Title: Tmem229a Transmembrane protein 229A, Mus musculus

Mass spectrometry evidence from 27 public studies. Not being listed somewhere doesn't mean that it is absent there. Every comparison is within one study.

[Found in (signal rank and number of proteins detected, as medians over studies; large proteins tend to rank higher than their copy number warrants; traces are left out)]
* astrocytes: no. 2000 of 6200 (1 study)
* cortex: no. 2300 of 6700 (1 study)
* kidney: no. 3500 of 6600 (7 studies, 2900 to 5500)
* kidney tubules: no. 3600 of 6100 (2 studies, 3200 to 4100)
* brain endothelial cells: no. 3500 of 5500 (1 study)
* dorsal root ganglion: no. 4500 of 8800 (2 studies, 4100 to 4800)
* hypothalamus: no. 4200 of 6700 (2 studies, 3400 to 5000)
* brain: no. 4900 of 8300 (5 studies, 2700 to 5700)
* forebrain: no. 4900 of 7600 (1 study)
* hippocampus: no. 4900 of 7300 (4 studies, 2400 to 5100)

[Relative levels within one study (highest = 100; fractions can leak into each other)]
* kidney 100, brain 45, liver 16

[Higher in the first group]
* 4 weeks vs 1 week of age, in brain of C57BL/6J mice: 2.2× (n=9)
* 4 weeks vs 1 week of age, in kidney of C57BL/6J mice: 2.2× (n=10)

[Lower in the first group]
* lysolecithin lesion at 14 dpi vs no injection, in corpus callosum of mice: quantified only in 0 dpi control (n=5)
* spared nerve injury vs sham surgery, 14 days after, in sciatic nerve of 4-week-old male mice: 1.7× (n=6)

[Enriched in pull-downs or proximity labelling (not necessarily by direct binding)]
* PSD95 intrabody-TurboID vs control TurboID, AppNL-G-F mice, 1 month, in biotinylated proteins captured from hippocampal CA1 pyramidal neurons of mice: 2.4× (n=4)

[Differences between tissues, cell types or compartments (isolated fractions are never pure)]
* kidney vs brain, in Mus musculus: 2.2× higher (n=2)